## Arabidopsis thaliana Ribonucleoside-diphosphate reductase small chain A (RNR2A) [P50651]

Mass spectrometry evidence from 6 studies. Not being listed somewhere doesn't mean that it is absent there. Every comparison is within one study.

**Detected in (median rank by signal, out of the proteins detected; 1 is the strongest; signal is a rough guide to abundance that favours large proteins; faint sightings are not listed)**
- seedling; rank 3700 of 6200 (2 studies, 3500 to 3800)
- seed; rank 4700 of 7800 (1 study)
- whole plant; rank 5100 of 8500 (2 studies, 4000 to 6300)

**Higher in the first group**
- seeds of Arabidopsis thaliana accession Col-0; imbibed (48 h) vs after-ripened seeds, monosomal fraction: 4.6x (n=3)
- seeds of Arabidopsis thaliana accession Col-0; imbibed (48 h) vs freshly harvested seeds, polysomal fraction: 4.4x (n=3)

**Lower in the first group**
- seeds of Arabidopsis thaliana accession Cvi-0 vs seeds of Arabidopsis thaliana accession Col-0; Cvi-0 vs Col-0, imbibed seeds, monosomal fraction: 2.8x (n=3)
- seeds of Arabidopsis thaliana accession Cvi-0 vs seeds of Arabidopsis thaliana accession Col-0; Cvi-0 vs Col-0, imbibed seeds, polysomal fraction: 2.4x (n=3)
- Arabidopsis thaliana Col-0 plants; nitrogen starvation vs control with nitrogen: 2x (n=4)
- Arabidopsis thaliana plants; nitrogen starvation vs control with nitrogen, in atg5 knockout: 1.8x (n=4)
- Arabidopsis thaliana plants; nitrogen starvation vs control with nitrogen, in atg7 knockout: 1.9x (n=4)
- Arabidopsis thaliana plants; carbon starvation vs control with carbon, in atg8 nine-gene mutant: 2x (n=4)
- Arabidopsis thaliana plants; nitrogen starvation vs control with nitrogen, in atg8 nine-gene mutant: 1.7x (n=4)